## Mus musculus Sell (L-selectin)

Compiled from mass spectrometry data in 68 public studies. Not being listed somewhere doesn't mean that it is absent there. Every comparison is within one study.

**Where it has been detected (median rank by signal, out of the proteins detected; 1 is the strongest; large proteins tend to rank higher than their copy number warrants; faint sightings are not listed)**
- blood serum  no. 220 of 840 (3 studies, 120 to 280)
- blood plasma  no. 320 of 800 (12 studies, middle half 270 to 450)
- synovial fluid  no. 640 of 2000 (1 study)
- bronchoalveolar lavage fluid  no. 560 of 1300 (2 studies, 260 to 860)
- naive CD8+ T cells  no. 1600 of 4700 (2 studies)
- bone marrow  no. 2500 of 7600 (2 studies, 1900 to 3000)
- femur  no. 2400 of 6200 (1 study)
- calvaria  no. 2000 of 4600 (1 study)
- blood myeloid cells  no. 2400 of 6000 (1 study)
- pelvis  no. 2500 of 6100 (1 study)
- cerebrospinal fluid  no. 1500 of 2200 (1 study)
- spleen  no. 3200 of 8200 (6 studies, 1500 to 4800)
- forearm bone  no. 2800 of 6400 (1 study)
- B cells  no. 2800 of 6000 (1 study)
- thymus  no. 3300 of 7900 (2 studies, 2800 to 3700)
- subcutaneous white adipose tissue  no. 3100 of 6900 (2 studies, 2300 to 3900)
- AML cells  no. 2900 of 5600 (1 study)
- CD4+ T cells  no. 3300 of 7100 (7 studies, 1100 to 4800)
- CD8+ T cells  no. 3200 of 6600 (7 studies, 1300 to 4600)
- bone marrow monocytes  no. 2700 of 4200 (1 study)
- natural killer cells  no. 2900 of 4600 (1 study)
- lymph node T cells  no. 3700 of 7000 (1 study)
- Th17 cells  no. 3600 of 6000 (1 study)
- Th2 cells  no. 4200 of 7200 (1 study)
- lung  no. 6500 of 9700 (1 study)

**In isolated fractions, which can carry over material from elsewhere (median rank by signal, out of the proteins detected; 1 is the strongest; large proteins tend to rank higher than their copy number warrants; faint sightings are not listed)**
- cytotoxic T cells, extracellular vesicles  no. 180 of 1500 (1 study)
- blood serum, HDL  no. 130 of 610 (1 study)
- blood serum, glycoprotein enrichment  no. 130 of 600 (1 study)
- T-cell blasts, exosomes  no. 750 of 3100 (1 study)
- bone marrow, membranes  no. 1900 of 8500 (1 study)

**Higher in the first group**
- LPS and IL-4 (24 h) vs naive, in CD19+ B cells sorted from lymph nodes of adult C57BL/6 mice: 1.6x (n=3)
- anti-CD40 (40 h) vs naive, in B cells purified from lymph nodes of adult C57BL/6 mice: 2.2x (n=3)
- malaria-associated ARDS at 7 days post-infection vs uninfected control, in TCA/acetone-precipitated serum of adult male DBA/2 mice: 7.5x (n=4)
- LPS vs unstimulated, in neutrophil extracellular traps released by mouse bone marrow neutrophils: 1.6x (n=3)
- LPS (48 h) vs unchallenged, wild type mice, in bronchoalveolar lavage fluid of mice: 4.2x
- LPS (48 h) vs unchallenged, mannose receptor knockout mice, in bronchoalveolar lavage fluid of mice: 5.8x
- CCDC134 knockout vs control sgRen, in Hoxb8-immortalized myeloid progenitors from C57BL/6 mice differentiated into macrophages in culture: 4.3x (n=4)
- day 4 neutrophils vs day 0 progenitors, control cells, in neutrophils differentiated from mouse Hoxb8 cells for 4 days vs mouse Hoxb8 cell-derived progenitors, before differentiation: quantified only in d4 control (n=3)
- cerulein-induced acute pancreatitis vs sham, in pancreas of mice: 1.9x (n=6)
- 4 weeks vs 1 week of age, in spleen of C57BL/6J mice: 2.7x (n=10)
- fluvastatin pre-treatment vs none, both LPS + IL-4 in normal medium, in splenic B cells from adult C57BL/6J mice: 2.6x (n=4)
- fluvastatin pre-treatment vs none, both LPS + IL-4 in cholesterol-free medium, in splenic B cells from adult C57BL/6J mice: 4.2x (n=4)

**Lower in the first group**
- activated vs naive, in primary B cells from mouse lymph nodes: quantified only in Naive (n=3)
- TLR9 ligand added vs none, in wild-type B cells stimulated with anti-IgM and anti-CD40, in splenic CD23+ B cells from mice, purified and stimulated in vitro: 3.6x (n=4)
- TLR9 ligand added vs none, in Rock1 knockout B cells stimulated with anti-IgM and anti-CD40, in splenic CD23+ B cells from mice, purified and stimulated in vitro: 2.6x (n=4)
- anti-IgM (40 h) vs naive, in B cells purified from lymph nodes of adult C57BL/6 mice: 6.2x (n=3)
- anti-IgM + anti-CD40 (40 h) vs naive, in B cells purified from lymph nodes of adult C57BL/6 mice: 14x (n=3)
- anti-IgM + anti-CD40 + IL-4 (40 h) vs naive, in B cells purified from lymph nodes of adult C57BL/6 mice: 42x (n=3)
- anti-IgM + IL-4 (40 h) vs naive, in B cells purified from lymph nodes of adult C57BL/6 mice: 16x (n=3)
- Compound 27 Elovl1 inhibitor (5 days) vs vehicle, in cytoplasmic fraction of bone marrow cells from INR leukemic mice co-cultured with bone marrow endothelial cells: 1.6x (n=3)
- chronic inflammation vs control, in CD11b-low precursors, in Ly6C-high CD11b-low monocytes (homeostatic osteoclast precursors) sorted from bone marrow of mice: 1.5x (n=4)
- FOXK1 overexpression vs empty vector, non-stimulated, in primary CD4+ T cells from mice transduced with a Foxk1 vector vs primary CD4+ T cells from mice transduced with an empty vector: 1.9x (n=4)
- CD3/CD28 activation for 24 h vs non-stimulated, empty vector, in primary CD4+ T cells from mice transduced with an empty vector: 12x (n=4)
- CD3/CD28 activation for 48 h vs non-stimulated, empty vector, in primary CD4+ T cells from mice transduced with an empty vector: 14x (n=4)
- CD3/CD28 stimulation for 48 h vs not stimulated, Foxk1 knockout, in CD8+ T cells from wild-type mice: 2x (n=4)
- high-fat diet-induced obesity vs chow-fed control, in inguinal white adipose tissue of adult male C57BL/6J mice: 2.9x (n=5)
- activated (CD11a-positive) vs control (CD11a-negative) CD4+ T cells, in P2rx7 knockout mice, in flow-sorted splenic CD4+ T cells from Plasmodium chabaudi-infected mice at day 6 of infection: quantified only in P2rx7-/- control (n=3)

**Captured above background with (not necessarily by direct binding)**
- lock-HRP conjugate vs unlinked lock and HRP mixture, on pMHC N4 probes, in streptavidin pull-downs of biotin-tagged proteins from OT-1 CD8+ T cells on DNA tension probe surfaces presenting pMHC N4: 5.3x (n=3)

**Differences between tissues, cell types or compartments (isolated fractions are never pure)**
- TIS vs parental cell lysate, in Mus musculus T-cell blasts: quantified only in CD4 TIS (n=3)
- exosomes vs parental cell lysate, in Mus musculus T-cell blasts: quantified only in CD4 exosomes (n=3)